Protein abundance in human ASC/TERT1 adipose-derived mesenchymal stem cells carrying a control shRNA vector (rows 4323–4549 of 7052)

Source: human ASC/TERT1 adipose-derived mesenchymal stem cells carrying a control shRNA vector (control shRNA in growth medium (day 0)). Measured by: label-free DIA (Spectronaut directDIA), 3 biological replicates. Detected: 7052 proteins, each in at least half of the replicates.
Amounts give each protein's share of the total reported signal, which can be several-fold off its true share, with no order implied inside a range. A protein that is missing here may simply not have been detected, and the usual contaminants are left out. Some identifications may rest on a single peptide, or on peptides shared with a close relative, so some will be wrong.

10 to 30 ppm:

| gene | name |
| --- | --- |
| ACVR1 | Activin receptor type-1 |
| ARMC6 | Armadillo repeat-containing protein 6 |
| ARMC9 | LisH domain-containing protein ARMC9 |
| ATRN | Attractin |
| BPHL | Serine hydrolase BPHL |
| C3 | Complement C3 |
| CASP6 | Caspase-6 |
| CDK16 | Cyclin-dependent kinase 16 |
| CES2 | Cocaine esterase |
| CLN5 | Bis(monoacylglycero)phosphate synthase CLN5 |
| CMPK2 | UMP-CMP kinase 2, mitochondrial |
| CNTRL | Centriolin |
| CTSO | Cathepsin O |
| DIDO1 | Death-inducer obliterator 1 |
| EDEM3 | ER degradation-enhancing alpha-mannosidase-like protein 3 |
| EEF2K | Eukaryotic elongation factor 2 kinase |
| EPDR1 | Mammalian ependymin-related protein 1 |
| FAM234A | Protein FAM234A |
| FBXL8 | F-box/LRR-repeat protein 8 |
| FGFR1 | Fibroblast growth factor receptor 1 |
| GCLC | Glutamate--cysteine ligase catalytic subunit |
| GOLGA1 | Golgin subfamily A member 1 |
| IFRD2 | Interferon-related developmental regulator 2 |
| IRF2BPL | Probable E3 ubiquitin-protein ligase IRF2BPL |
| LLPH | Protein LLP homolog |
| MAP3K2 | Mitogen-activated protein kinase kinase kinase 2 |
| MBD2 | Methyl-CpG-binding domain protein 2 |
| MCAT | Malonyl-CoA-acyl carrier protein transacylase, mitochondrial |
| MOB3A | MOB kinase activator 3A |
| MPV17 | Mitochondrial inner membrane protein Mpv17 |
| MTIF2 | Translation initiation factor IF-2, mitochondrial |
| NDUFB2 | NADH dehydrogenase [ubiquinone] 1 beta subcomplex subunit 2, mitochondrial |
| NISCH | Nischarin |
| NOL9 | Polynucleotide 5'-hydroxyl-kinase NOL9 |
| NUDT12 | NAD-capped RNA hydrolase NUDT12 |
| PALS1 | Protein PALS1 |
| POLR3H | DNA-directed RNA polymerase III subunit RPC8 |
| PRKD3 | Serine/threonine-protein kinase D3 |
| PRPF3 | U4/U6 small nuclear ribonucleoprotein Prp3 |
| QTRT2 | Queuine tRNA-ribosyltransferase accessory subunit 2 |
| RAB11FIP1 | Rab11 family-interacting protein 1 |
| RABIF | Guanine nucleotide exchange factor MSS4 |
| RBM19 | Probable RNA-binding protein 19 |
| RNF31 | E3 ubiquitin-protein ligase RNF31 |
| SCLY | Selenocysteine lyase |
| SELENON | Selenoprotein N |
| SERINC1 | Serine incorporator 1 |
| SFT2D3 | Vesicle transport protein SFT2C |
| SHARPIN | Sharpin |
| SLC12A9 | Solute carrier family 12 member 9 |
| SLC39A10 | Zinc transporter ZIP10 |
| SP1 | Transcription factor Sp1 |
| SPATA31D1 | Spermatogenesis-associated protein 31D1 |
| SYNE3 | Nesprin-3 |
| TOE1 | Target of EGR1 protein 1 |
| TRAPPC12 | Trafficking protein particle complex subunit 12 |
| TRIM47 | E3 ubiquitin-protein ligase TRIM47 |
| TRMT1 | tRNA (guanine(26)-N(2))-dimethyltransferase |
| VAMP4 | Vesicle-associated membrane protein 4 |
| ZNF765 | Zinc finger protein 765 |

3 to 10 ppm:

| symbol | description |
| --- | --- |
| ABCC3 | ATP-binding cassette sub-family C member 3 |
| ABCD1 | ATP-binding cassette sub-family D member 1 |
| ACOX2 | Peroxisomal acyl-coenzyme A oxidase 2 |
| ACTB | Actin, cytoplasmic 1 |
| ACYP2 | Acylphosphatase-2 |
| ADGRA2 | Adhesion G protein-coupled receptor A2 |
| ALG1 | Chitobiosyldiphosphodolichol beta-mannosyltransferase |
| ANKZF1 | tRNA endonuclease ANKZF1 |
| ARHGAP10 | Rho GTPase-activating protein 10 |
| ARHGEF6 | Rho guanine nucleotide exchange factor 6 |
| ARID5B | AT-rich interactive domain-containing protein 5B |
| ARMCX1 | Armadillo repeat-containing X-linked protein 1 |
| ATRX | Transcriptional regulator ATRX |
| BICD1 | Protein bicaudal D homolog 1 |
| BIRC6 | Dual E2 ubiquitin-conjugating enzyme/E3 ubiquitin-protein ligase BIRC6 |
| BOD1L1 | Biorientation of chromosomes in cell division protein 1-like 1 |
| BTN2A1 | Butyrophilin subfamily 2 member A1 |
| C2CD5 | C2 domain-containing protein 5 |
| C6orf47 | Uncharacterized protein C6orf47 |
| CAMSAP2 | Calmodulin-regulated spectrin-associated protein 2 |
| CCDC117 | Coiled-coil domain-containing protein 117 |
| CCND3 | G1/S-specific cyclin-D3 |
| CD248 | Endosialin |
| CD274 | Programmed cell death 1 ligand 1 |
| CDK17 | Cyclin-dependent kinase 17 |
| CEMIP | Cell migration-inducing and hyaluronan-binding protein |
| CEP44 | Centrosomal protein of 44 kDa |
| CEP57 | Centrosomal protein of 57 kDa |
| CHPF2 | Chondroitin sulfate glucuronyltransferase |
| CIZ1 | Cip1-interacting zinc finger protein |
| CMTM6 | CKLF-like MARVEL transmembrane domain-containing protein 6 |
| CNOT6L | CCR4-NOT transcription complex subunit 6-like |
| COMMD5 | COMM domain-containing protein 5 |
| COQ9 | Ubiquinone biosynthesis protein COQ9, mitochondrial |
| CRNKL1 | Crooked neck-like protein 1 |
| CTSL | Procathepsin L |
| CXorf38 | Uncharacterized protein CXorf38 |
| DAZ2/DAZ4/DAZL/… | Deleted in azoospermia protein 2 |
| DCAKD | Dephospho-CoA kinase domain-containing protein |
| DCTN6 | Dynactin subunit 6 |
| DPYD | Dihydropyrimidine dehydrogenase [NADP(+)] |
| DSP | Desmoplakin |
| DYM | Dymeclin |
| ECT2L | Epithelial cell-transforming sequence 2 oncogene-like |
| ERCC2 | General transcription and DNA repair factor IIH helicase subunit XPD |
| EVI2B | Protein EVI2B |
| EXOSC3 | Exosome complex component RRP40 |
| EXT2 | Exostosin-2 |
| FAM177A1 | Protein FAM177A1 |
| FBXO22 | F-box only protein 22 |
| FBXO7 | F-box only protein 7 |
| FECH | Ferrochelatase, mitochondrial |
| FIBP | Acidic fibroblast growth factor intracellular-binding protein |
| GADD45GIP1 | Large ribosomal subunit protein mL64 |
| GALK2 | N-acetylgalactosamine kinase |
| GATC | Glutamyl-tRNA(Gln) amidotransferase subunit C, mitochondrial |
| GOLT1B | Vesicle transport protein GOT1B |
| GOSR2 | Golgi SNAP receptor complex member 2 |
| GPS2 | G protein pathway suppressor 2 |
| GPT | Alanine aminotransferase 1 |
| GTF3C2 | General transcription factor 3C polypeptide 2 |
| HAUS4 | HAUS augmin-like complex subunit 4 |
| HDDC3 | Guanosine-3',5'-bis(diphosphate) 3'-pyrophosphohydrolase MESH1 |
| HEATR3 | HEAT repeat-containing protein 3 |
| HNRNPLL | Heterogeneous nuclear ribonucleoprotein L-like |
| HOXC10 | Homeobox protein Hox-C10 |
| HPS5 | BLOC-2 complex member HPS5 |
| HVCN1 | Voltage-gated hydrogen channel 1 |
| ICAM5 | Intercellular adhesion molecule 5 |
| INTS13 | Integrator complex subunit 13 |
| INTS9 | Integrator complex subunit 9 |
| ITSN2 | Intersectin-2 |
| KDM5C | Lysine-specific demethylase 5C |
| KIAA0319L | Dyslexia-associated protein KIAA0319-like protein |
| KIF1C | Kinesin-like protein KIF1C |
| KLHL4 | Kelch-like protein 4 |
| LYRM2 | LYR motif-containing protein 2 |
| MARK3 | MAP/microtubule affinity-regulating kinase 3 |
| MBLAC2 | Acyl-coenzyme A thioesterase MBLAC2 |
| MBNL2 | Muscleblind-like protein 2 |
| MDFIC | MyoD family inhibitor domain-containing protein |
| MEAK7 | MTOR-associated protein MEAK7 |
| MED1 | Mediator of RNA polymerase II transcription subunit 1 |
| MED8 | Mediator of RNA polymerase II transcription subunit 8 |
| MED9 | Mediator of RNA polymerase II transcription subunit 9 |
| METTL1 | tRNA (guanine-N(7)-)-methyltransferase |
| MRPL32 | Large ribosomal subunit protein bL32m |
| MRPL9 | Large ribosomal subunit protein bL9m |
| MRPS15 | Small ribosomal subunit protein uS15m |
| MRPS16 | Small ribosomal subunit protein bS16m |
| MRPS21 | Small ribosomal subunit protein bS21m |
| MRPS25 | Small ribosomal subunit protein mS25 |
| MSH3 | DNA mismatch repair protein Msh3 |
| MTMR3 | Phosphatidylinositol-3,5-bisphosphate 3-phosphatase MTMR3 |
| N4BP1 | NEDD4-binding protein 1 |
| NAA35 | N-alpha-acetyltransferase 35, NatC auxiliary subunit |
| NARS2 | Asparaginyl-tRNA synthetase |
| NBN | Nibrin |
| NDE1 | Nuclear distribution protein nudE homolog 1 |
| NDUFA6 | NADH dehydrogenase [ubiquinone] 1 alpha subcomplex subunit 6 |
| NDUFB8 | NADH dehydrogenase [ubiquinone] 1 beta subcomplex subunit 8, mitochondrial |
| NFXL1 | NF-X1-type zinc finger protein NFXL1 |
| NHERF2 | Na(+)/H(+) exchange regulatory cofactor NHE-RF2 |
| OCRL | Inositol polyphosphate 5-phosphatase OCRL |
| OVGP1 | Oviduct-specific glycoprotein |
| PCIF1 | mRNA (2'-O-methyladenosine-N(6)-)-methyltransferase |
| PDCD2L | Programmed cell death protein 2-like |
| PEX19 | Peroxisomal biogenesis factor 19 |
| PIEZO1 | Piezo-type mechanosensitive ion channel component 1 |
| PIK3R1 | Phosphatidylinositol 3-kinase regulatory subunit alpha |
| PNISR | Arginine/serine-rich protein PNISR |
| PREPL | Prolyl endopeptidase-like |
| PRPSAP1 | Phosphoribosyl pyrophosphate synthase-associated protein 1 |
| PSME4 | Proteasome activator complex subunit 4 |
| PTPN2 | Tyrosine-protein phosphatase non-receptor type 2 |
| PTPRG | Receptor-type tyrosine-protein phosphatase gamma |
| RBBP6 | E3 ubiquitin-protein ligase RBBP6 |
| RBM5 | RNA-binding protein 5 |
| RGS19 | Regulator of G-protein signaling 19 |
| RHEB | GTP-binding protein Rheb |
| RHOBTB3 | Rho-related BTB domain-containing protein 3 |
| RIPK2 | Receptor-interacting serine/threonine-protein kinase 2 |
| RNASEL | 2-5A-dependent ribonuclease |
| RNASET2 | Ribonuclease T2 |
| RND3 | Rho-related GTP-binding protein RhoE |
| RPF1 | Ribosome production factor 1 |
| RSPRY1 | RING finger and SPRY domain-containing protein 1 |
| SAMD9 | Sterile alpha motif domain-containing protein 9 |
| SAR1B | Small COPII coat GTPase SAR1B |
| SCO1 | Protein SCO1 homolog, mitochondrial |
| SEC22A | Vesicle-trafficking protein SEC22a |
| SENP8 | Sentrin-specific protease 8 |
| SERPINE2 | Glia-derived nexin |
| SHANK2 | SH3 and multiple ankyrin repeat domains protein 2 |
| SLC1A3 | Excitatory amino acid transporter 1 |
| SLC9A1 | Sodium/hydrogen exchanger 1 |
| SNX24 | Sorting nexin-24 |
| SOX2 | Transcription factor SOX-2 |
| SQLE | Squalene monooxygenase |
| SRFBP1 | Serum response factor-binding protein 1 |
| SS18 | Protein SSXT |
| STING1 | Stimulator of interferon genes protein |
| SUFU | Suppressor of fused homolog |
| TASOR | Protein TASOR |
| TBRG4 | FAST kinase domain-containing protein 4 |
| TIMM29 | Mitochondrial import inner membrane translocase subunit Tim29 |
| TMEM128 | Transmembrane protein 128 |
| TMEM131 | Transmembrane protein 131 |
| TMEM209 | Transmembrane protein 209 |
| TMEM87B | Transmembrane protein 87B |
| TMOD2 | Tropomodulin-2 |
| TNFAIP8 | Tumor necrosis factor alpha-induced protein 8 |
| TNRC6A | Trinucleotide repeat-containing gene 6A protein |
| TOX4 | TOX high mobility group box family member 4 |
| TPCN1 | Two pore channel protein 1 |
| TRAM1 | Translocating chain-associated membrane protein 1 |
| TVP23C/TVP23B | Golgi apparatus membrane protein TVP23 homolog C |
| TWSG1 | Twisted gastrulation protein homolog 1 |
| UBAP2 | Ubiquitin-associated protein 2 |
| UNK | RING finger protein unkempt homolog |
| UQCC1 | Ubiquinol-cytochrome c reductase complex assembly factor 1 |
| USP16 | Ubiquitin carboxyl-terminal hydrolase 16 |
| USP48 | Ubiquitin carboxyl-terminal hydrolase 48 |
| VTI1A | Vesicle transport through interaction with t-SNAREs homolog 1A |
| WAPL | Wings apart-like protein homolog |
| ZCCHC24 | Zinc finger CCHC domain-containing protein 24 |
| ZMYND8 | MYND-type zinc finger-containing chromatin reader ZMYND8 |